**Xenopus tropicalis dsp – Desmoplakin**

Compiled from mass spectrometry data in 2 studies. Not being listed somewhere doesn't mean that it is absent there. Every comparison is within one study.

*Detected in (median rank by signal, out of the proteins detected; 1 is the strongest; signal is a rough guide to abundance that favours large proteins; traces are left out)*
toe tip with claw	#10 of 2100 (1 study)
toe tip	#24 of 2300 (1 study)
back skin	#74 of 2100 (1 study)

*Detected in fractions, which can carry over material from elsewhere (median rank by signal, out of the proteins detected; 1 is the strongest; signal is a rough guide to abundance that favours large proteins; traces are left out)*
skin, stratum corneum	#7 of 1200 (1 study)

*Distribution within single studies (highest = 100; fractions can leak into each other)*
toe tip with claw 100, toe tip 27, back skin 7

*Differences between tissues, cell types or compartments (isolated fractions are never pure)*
clawed inner toe tips vs back skin, in Xenopus tropicalis: 11× higher (n=3)